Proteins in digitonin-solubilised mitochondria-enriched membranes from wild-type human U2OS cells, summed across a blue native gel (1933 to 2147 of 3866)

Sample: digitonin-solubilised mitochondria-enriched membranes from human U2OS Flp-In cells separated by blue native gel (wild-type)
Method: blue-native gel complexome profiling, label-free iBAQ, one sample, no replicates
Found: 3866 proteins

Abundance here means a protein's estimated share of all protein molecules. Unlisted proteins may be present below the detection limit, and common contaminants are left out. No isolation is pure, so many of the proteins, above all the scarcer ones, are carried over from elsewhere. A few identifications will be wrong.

| symbol | protein | share (ppm) | usual location |
| --- | --- | --- | --- |
| NSUN4 | 5-cytosine rRNA methyltransferase NSUN4 | 24 | mitochondrion |
| RRM2 | Ribonucleoside-diphosphate reductase subunit M2 | 24 | cytoplasm and nucleus |
| CLUH | Clustered mitochondria protein homolog | 24 | cytoplasm and cytoplasmic granule |
| SRP72 | Signal recognition particle subunit SRP72 | 24 | cytoplasm and endoplasmic reticulum |
| EMB | Embigin | 24 | cell membrane and synapse |
| DHCR24 | Delta(24)-sterol reductase | 24 | endoplasmic reticulum and Golgi |
| GTF3C3 | General transcription factor 3C polypeptide 3 | 24 | nucleus |
| GUK1 | Guanylate kinase | 24 | photoreceptor inner segment and cytoplasm |
| TMEM50A | Transmembrane protein 50A | 24 | membrane |
| SLC38A7 | Sodium-coupled neutral amino acid transporter 7 | 24 | lysosome and cell projection |
| MELTF | Melanotransferrin | 24 | cell membrane |
| SLC35B2 | Adenosine 3'-phospho 5'-phosphosulfate transporter 1 | 24 | Golgi |
| VARS2 | Valine--tRNA ligase, mitochondrial | 24 |  |
| LARP7 | La-related protein 7 | 24 | nucleus and nucleoplasm |
| SNRNP70 | U1 small nuclear ribonucleoprotein 70 kDa | 24 | nucleus and nucleoplasm |
| CLN6 | Ceroid-lipofuscinosis neuronal protein 6 | 24 | endoplasmic reticulum |
| TMPPE | Transmembrane protein with metallophosphoesterase domain | 24 | membrane |
| MATR3 | Matrin-3 | 24 | nucleus |
| CNN1 | Calponin-1 | 24 |  |
| IFT25 | Intraflagellar transport protein 25 homolog | 24 | cell projection and cilium |
| MTPAP | Poly(A) RNA polymerase, mitochondrial | 24 | cytoplasm and mitochondrion |
| NIT1 | Deaminated glutathione amidase | 24 | mitochondrion and cytoplasm |
| SRRT | Serrate RNA effector molecule homolog | 24 | nucleus and nucleoplasm |
| STAT1 | Signal transducer and activator of transcription 1-alpha/beta | 24 | cytoplasm and nucleus |
| DPY19L1 | Protein C-mannosyl-transferase DPY19L1 | 24 | endoplasmic reticulum |
| CD40 | Tumor necrosis factor receptor superfamily member 5 | 24 | cell membrane and secreted |
| SMC2 | Structural maintenance of chromosomes protein 2 | 24 | nucleus and cytoplasm |
| GPT2 | Alanine aminotransferase 2 | 23 |  |
| PHLDB3 | Pleckstrin homology-like domain family B member 3 | 23 |  |
| SGTA | Small glutamine-rich tetratricopeptide repeat-containing protein alpha | 23 | cytoplasm and nucleus |
| TIPRL | TIP41-like protein | 23 | cytoplasm |
| LCLAT1 | Lysocardiolipin acyltransferase 1 | 23 | endoplasmic reticulum |
| MICU1 | Calcium uptake protein 1, mitochondrial | 23 | mitochondrion |
| GOLM1 | Golgi membrane protein 1 | 23 | Golgi |
| TGM2 | Protein-glutamine gamma-glutamyltransferase 2 | 23 | cytoplasm and cytosol |
| CD55 | Complement decay-accelerating factor | 23 | cell membrane and secreted |
| PCBD2 | Pterin-4-alpha-carbinolamine dehydratase 2 | 23 |  |
| PSMB8 | Proteasome subunit beta type-8 | 23 | cytoplasm and nucleus |
| EMD | Emerin | 23 | nucleus |
| SLC5A6 | Sodium-dependent multivitamin transporter | 23 | cell membrane and apical cell membrane |
| GOLIM4 | Golgi integral membrane protein 4 | 23 | Golgi and endosome membrane |
| SGPL1 | Sphingosine-1-phosphate lyase 1 | 23 | endoplasmic reticulum |
| EARS2 | Nondiscriminating glutamyl-tRNA synthetase EARS2, mitochondrial | 23 | mitochondrion |
| PEX16 | Peroxisomal membrane protein PEX16 | 23 | peroxisome |
| SCAMP1 | Secretory carrier-associated membrane protein 1 | 23 | Golgi and recycling endosome membrane |
| TPRKB | EKC/KEOPS complex subunit TPRKB | 23 | cytoplasm and cytosol |
| CIAO1 | Probable cytosolic iron-sulfur protein assembly protein CIAO1 | 23 | cytoplasm |
| PARVA | Alpha-parvin | 23 | cell junction and focal adhesion |
| SLC25A20 | Mitochondrial carnitine/acylcarnitine carrier protein | 23 | mitochondrion |
| RABAC1 | Prenylated Rab acceptor protein 1 | 23 | cell membrane and cytoplasm |
| TSPO | Translocator protein | 23 | mitochondrion |
| SLC25A19 | Mitochondrial thiamine pyrophosphate carrier | 23 | mitochondrion |
| SNX6 | Sorting nexin-6 | 22 | early endosome and early endosome membrane |
| SLC39A11 | Zinc transporter ZIP11 | 22 | cell membrane and nucleus |
| ATP2B4 | Plasma membrane calcium-transporting ATPase 4 | 22 | cell membrane and cell projection |
| YIF1A | Protein YIF1A | 22 | endoplasmic reticulum and Golgi |
| SLC26A2 | Sulfate transporter | 22 | cell membrane and apical cell membrane |
| AASDHPPT | L-aminoadipate-semialdehyde dehydrogenase-phosphopantetheinyl transferase | 22 | cytoplasm and cytosol |
| EIF4A3 | Eukaryotic initiation factor 4A-III | 22 | nucleus and cytoplasm |
| UGDH | UDP-glucose 6-dehydrogenase | 22 |  |
| METTL15 | 12S rRNA N(4)-cytidine methyltransferase METTL15 | 22 | mitochondrion |
| ARL15 | ADP-ribosylation factor-like protein 15 | 22 |  |
| UFL1 | E3 UFM1-protein ligase 1 | 22 | endoplasmic reticulum and cytoplasm |
| CCDC90B | Coiled-coil domain-containing protein 90B, mitochondrial | 22 | mitochondrion |
| AK6 | Adenylate kinase isoenzyme 6 | 22 | cytoplasm and nucleus |
| EPN3/EPN1 | Epsin-3 | 22 | cytoplasm and perinuclear region |
| HS2ST1 | Heparan sulfate 2-O-sulfotransferase 1 | 22 | Golgi |
| EXOSC4 | Exosome complex component RRP41 | 22 | cytoplasm and nucleus |
| COMTD1 | Catechol O-methyltransferase domain-containing protein 1 | 22 | membrane |
| EFTUD2 | 116 kDa U5 small nuclear ribonucleoprotein component | 22 | nucleus |
| SLC1A3 | Excitatory amino acid transporter 1 | 22 | cell membrane |
| SARS1 | Serine--tRNA ligase, cytoplasmic | 22 | cytoplasm and nucleus |
| PIN1 | Peptidyl-prolyl cis-trans isomerase NIMA-interacting 1 | 22 | nucleus and cytoplasm |
| BCAT1 | Branched-chain-amino-acid aminotransferase, cytosolic | 22 | cytoplasm |
| DCPS | m7GpppX diphosphatase | 22 | cytoplasm and nucleus |
| DBT | Lipoamide acyltransferase component of branched-chain alpha-keto acid dehydrogenase complex, mitochondrial | 22 | mitochondrion |
| TMPO | Lamina-associated polypeptide 2, isoform alpha | 22 | nucleus and chromosome |
| ALPP/ALPG | Alkaline phosphatase, placental type | 22 | cell membrane |
| METAP1D | Methionine aminopeptidase 1D, mitochondrial | 22 | mitochondrion |
| COLGALT1 | Procollagen galactosyltransferase 1 | 22 | endoplasmic reticulum |
| PSAP | Prosaposin | 22 | lysosome and secreted |
| TMEM41B | Transmembrane protein 41B | 22 | endoplasmic reticulum and endomembrane system |
| SFXN5 | Sideroflexin-5 | 22 | mitochondrion |
| GATB | Glutamyl-tRNA(Gln) amidotransferase subunit B, mitochondrial | 22 | mitochondrion |
| SDF2 | Stromal cell-derived factor 2 | 22 | secreted |
| WFS1 | Wolframin | 22 | endoplasmic reticulum and cytoplasmic vesicle |
| NIP7 | 60S ribosome subunit biogenesis protein NIP7 homolog | 22 | nucleus and nucleolus |
| LZTFL1 | Leucine zipper transcription factor-like protein 1 | 22 | cytoplasm |
| SGPP1 | Sphingosine-1-phosphate phosphatase 1 | 22 | endoplasmic reticulum and cell membrane |
| KHSRP | Far upstream element-binding protein 2 | 22 | nucleus and cytoplasm |
| EIF2AK2 | Interferon-induced, double-stranded RNA-activated protein kinase | 21 | cytoplasm and nucleus |
| RPA3 | Replication protein A 14 kDa subunit | 21 | nucleus |
| GCN1 | Stalled ribosome sensor GCN1 | 21 | cytoplasm |
| UBA6 | Ubiquitin-like modifier-activating enzyme 6 | 21 |  |
| DCTPP1 | dCTP pyrophosphatase 1 | 21 | mitochondrion and nucleus |
| MIA2 | Melanoma inhibitory activity protein 2 | 21 | endoplasmic reticulum |
| FXR1 | RNA-binding protein FXR1 | 21 | cytoplasm and cytoplasmic ribonucleoprotein granule |
| PRPSAP2 | Phosphoribosyl pyrophosphate synthase-associated protein 2 | 21 |  |
| PTPA | Serine/threonine-protein phosphatase 2A activator | 21 | cytoplasm and nucleus |
| DPP7 | Dipeptidyl peptidase 2 | 21 | lysosome and cytoplasmic vesicle |
| FSTL1 | Follistatin-related protein 1 | 21 | secreted |
| AP2M1 | AP-2 complex subunit mu | 21 | cell membrane and membrane |
| TSTD1 | Thiosulfate:glutathione sulfurtransferase | 21 | cytoplasm and perinuclear region |
| UFC1 | Ubiquitin-fold modifier-conjugating enzyme 1 | 21 |  |
| TPM4 | Tropomyosin alpha-4 chain | 21 | cytoplasm and cytoskeleton |
| MCAT | Malonyl-CoA-acyl carrier protein transacylase, mitochondrial | 21 | mitochondrion |
| RFT1 | Man(5)GlcNAc(2)-PP-dolichol translocation protein RFT1 | 21 | endoplasmic reticulum |
| FBL | rRNA 2'-O-methyltransferase fibrillarin | 21 | nucleus and nucleolus |
| GRIPAP1 | GRIP1-associated protein 1 | 21 | early endosome membrane and recycling endosome membrane |
| DNM2 | Dynamin-2 | 21 | cytoplasm and cytoskeleton |
| UBXN1 | UBX domain-containing protein 1 | 21 | cytoplasm |
| THNSL1 | Threonine synthase-like 1 | 20 |  |
| SKIC8 | Superkiller complex protein 8 | 20 | nucleus and cytoplasm |
| NUDT2 | Bis(5'-nucleosyl)-tetraphosphatase [asymmetrical] | 20 |  |
| SCPEP1 | Retinoid-inducible serine carboxypeptidase | 20 | secreted |
| THBS1 | Thrombospondin-1 | 20 | secreted and cell surface |
| PSENEN | Gamma-secretase subunit PEN-2 | 20 | endoplasmic reticulum and Golgi |
| LAYN | Layilin | 20 | membrane |
| CBFB | Core-binding factor subunit beta | 20 | nucleus |
| MBNL1/MBNL2 | Muscleblind-like protein 1 | 20 | nucleus and cytoplasm |
| MYG1 | MYG1 exonuclease | 20 | nucleus and nucleoplasm |
| NANS | N-acetylneuraminate-9-phosphate synthase | 20 |  |
| SDHAF2 | Succinate dehydrogenase assembly factor 2, mitochondrial | 20 | mitochondrion |
| CNPY3 | Protein canopy homolog 3 | 20 | endoplasmic reticulum |
| YIF1B | Protein YIF1B | 20 | endoplasmic reticulum and Golgi |
| PDZD11 | PDZ domain-containing protein 11 | 20 | secreted and cytoplasm |
| MRM2 | rRNA methyltransferase 2, mitochondrial | 20 | mitochondrion |
| NAE1 | NEDD8-activating enzyme E1 regulatory subunit | 20 | cell membrane |
| ATL2 | Atlastin-2 | 20 | endoplasmic reticulum |
| MAOB | Amine oxidase [flavin-containing] B | 20 | mitochondrion |
| NARS1 | Asparagine--tRNA ligase, cytoplasmic | 20 | cytoplasm |
| VMA22 | Vacuolar ATPase assembly protein VMA22 | 20 | endosome and lysosome |
| AMPD2 | AMP deaminase 2 | 20 |  |
| EXOSC2 | Exosome complex component RRP4 | 20 | cytoplasm and nucleus |
| UBE2B | Ubiquitin-conjugating enzyme E2 B | 20 | cell membrane and nucleus |
| BAIAP2L1 | BAR/IMD domain-containing adapter protein 2-like 1 | 20 | cytoplasm and cytoskeleton |
| NOP2 | 28S rRNA (cytosine(4447)-C(5))-methyltransferase | 19 | nucleus and nucleolus |
| HNRNPDL | Heterogeneous nuclear ribonucleoprotein D-like | 19 | nucleus and cytoplasm |
| GOSR2 | Golgi SNAP receptor complex member 2 | 19 | Golgi and endoplasmic reticulum |
| TRMT61A | tRNA (adenine(58)-N(1))-methyltransferase catalytic subunit TRMT61A | 19 | nucleus |
| RAE1 | mRNA export factor RAE1 | 19 | cytoplasm and nucleus |
| MAD1L1 | Mitotic spindle assembly checkpoint protein MAD1 | 19 | nucleus and chromosome |
| BCL2L12 | Bcl-2-like protein 12 | 19 |  |
| PCYOX1L | Prenylcysteine oxidase 1-like | 19 | secreted |
| SLC67A1 | Solute carrier family 67 member A1 | 19 | apical cell membrane |
| CEP43 | Centrosomal protein 43 | 19 | cytoplasm and cytoskeleton |
| DFFA | DNA fragmentation factor subunit alpha | 19 | cytoplasm |
| CALCOCO2 | Calcium-binding and coiled-coil domain-containing protein 2 | 19 | cytoplasm and perinuclear region |
| CBR1 | Carbonyl reductase [NADPH] 1 | 19 | cytoplasm |
| FAR1 | Fatty acyl-CoA reductase 1 | 19 | peroxisome |
| ARPC1A | Actin-related protein 2/3 complex subunit 1A | 19 | cytoplasm and cytoskeleton |
| SEC13 | Protein SEC13 homolog | 19 | cytoplasmic vesicle and copii-coated vesicle membrane |
| EPCAM | Epithelial cell adhesion molecule | 19 | lateral cell membrane and cell junction |
| ATXN10 | Ataxin-10 | 19 | cytoplasm and perinuclear region |
| NEU1 | Sialidase-1 | 19 | lysosome and cell membrane |
| AFDN | Afadin | 19 | cell junction and adherens junction |
| PTDSS1 | Phosphatidylserine synthase 1 | 19 | endoplasmic reticulum |
| TEX264 | Testis-expressed protein 264 | 19 | endoplasmic reticulum and cytoplasmic vesicle |
| ADAM9 | Disintegrin and metalloproteinase domain-containing protein 9 | 19 | cell membrane and secreted |
| EIF2B2 | Translation initiation factor eIF2B subunit beta | 19 | cytoplasm and cytosol |
| MYH14 | Myosin-14 | 19 |  |
| LGMN | Legumain | 19 | lysosome |
| MAPK1 | Mitogen-activated protein kinase 1 | 19 | cytoplasm and cytoskeleton |
| CDH2 | Cadherin-2 | 19 | cell membrane and sarcolemma |
| CTNNBL1 | Beta-catenin-like protein 1 | 19 | nucleus and cytoplasm |
| LMNA | Prelamin-A/C | 19 | nucleus and nucleoplasm |
| VAMP7 | Vesicle-associated membrane protein 7 | 19 | cytoplasmic vesicle and secretory vesicle membrane |
| EXOSC7 | Exosome complex component RRP42 | 19 | nucleus and nucleolus |
| SLC12A7 | Solute carrier family 12 member 7 | 19 | cell membrane |
| MTIF2 | Translation initiation factor IF-2, mitochondrial | 19 | mitochondrion |
| RARS2 | Probable arginine--tRNA ligase, mitochondrial | 19 | mitochondrion |
| LUC7L | Putative RNA-binding protein Luc7-like 1 | 19 |  |
| PDCD10 | Programmed cell death protein 10 | 19 | cytoplasm and Golgi |
| IMPA1 | Inositol monophosphatase 1 | 18 | cytoplasm |
| HPCAL1/HPCA | Hippocalcin-like protein 1 | 18 | membrane |
| GSDMD | Gasdermin-D | 18 | cytoplasm and cytosol |
| TSPAN9 | Tetraspanin-9 | 18 | membrane |
| UBE2V1 | Ubiquitin-conjugating enzyme E2 variant 1 | 18 | nucleus |
| NUDT19 | Acyl-coenzyme A diphosphatase NUDT19 | 18 | peroxisome |
| PRKACB | cAMP-dependent protein kinase catalytic subunit beta | 18 | cytoplasm and cell membrane |
| ATP11A | Phospholipid-transporting ATPase IH | 18 | cell membrane and early endosome |
| BNIP3L | BCL2/adenovirus E1B 19 kDa protein-interacting protein 3-like | 18 | nucleus and endoplasmic reticulum |
| ADSS2 | Adenylosuccinate synthetase isozyme 2 | 18 | cytoplasm and mitochondrion |
| JAM3 | Junctional adhesion molecule C | 18 | cell membrane and cell junction |
| CLPTM1L | Lipid scramblase CLPTM1L | 18 | endoplasmic reticulum |
| DNLZ | DNL-type zinc finger protein | 18 | mitochondrion |
| FTH1 | Ferritin heavy chain | 18 | cytoplasm and lysosome |
| USP7 | Ubiquitin carboxyl-terminal hydrolase 7 | 18 | nucleus and cytoplasm |
| DNAJC7 | DnaJ homolog subfamily C member 7 | 18 | cytoplasm and nucleus |
| HAGH | Hydroxyacylglutathione hydrolase, mitochondrial | 18 | mitochondrion and cytoplasm |
| COA1 | Cytochrome c oxidase assembly factor 1 homolog | 18 | mitochondrion |
| PMM2 | Phosphomannomutase 2 | 18 | cytoplasm |
| CLYBL | Citramalyl-CoA lyase, mitochondrial | 18 | mitochondrion |
| STX4 | Syntaxin-4 | 18 | cell membrane and cell projection |
| UFD1 | Ubiquitin recognition factor in ER-associated degradation protein 1 | 18 | nucleus and cytoplasm |
| RRM1 | Ribonucleoside-diphosphate reductase large subunit | 18 | cytoplasm |
| PDAP1 | 28 kDa heat- and acid-stable phosphoprotein | 18 |  |
| POFUT2 | GDP-fucose protein O-fucosyltransferase 2 | 18 | endoplasmic reticulum and Golgi |
| ACTL6A | Actin-like protein 6A | 18 | nucleus |
| MCM5 | DNA replication licensing factor MCM5 | 18 | nucleus and chromosome |
| RAC2 | Ras-related C3 botulinum toxin substrate 2 | 18 | cytoplasm |
| BCKDHA | 2-oxoisovalerate dehydrogenase subunit alpha, mitochondrial | 18 | mitochondrion |
| TMEM245 | Transmembrane protein 245 | 18 | membrane |
| SEC31A | Protein transport protein Sec31A | 18 | cytoplasm and cytoplasmic vesicle |
| LMAN2L | VIP36-like protein | 18 | endoplasmic reticulum and Golgi |
| ATP6V1H | V-type proton ATPase subunit H | 18 | cytoplasmic vesicle and clathrin-coated vesicle membrane |
| ELAVL1 | ELAV-like protein 1 | 18 | cytoplasm and nucleus |
| ALKBH7 | Alpha-ketoglutarate-dependent dioxygenase alkB homolog 7, mitochondrial | 18 | mitochondrion |
| CLNS1A | Methylosome subunit pICln | 18 | cytoplasm and cytosol |
| STX5 | Syntaxin-5 | 18 | endoplasmic reticulum and Golgi |
| AUH | Methylglutaconyl-CoA hydratase, mitochondrial | 18 | mitochondrion |
| BPNT1 | 3'(2'),5'-bisphosphate nucleotidase 1 | 18 |  |
| ETFRF1 | Electron transfer flavoprotein regulatory factor 1 | 17 | mitochondrion |
| DNM1 | Dynamin-1 | 17 | cell membrane and membrane |
| VTA1 | Vacuolar protein sorting-associated protein VTA1 homolog | 17 | cytoplasm and endosome membrane |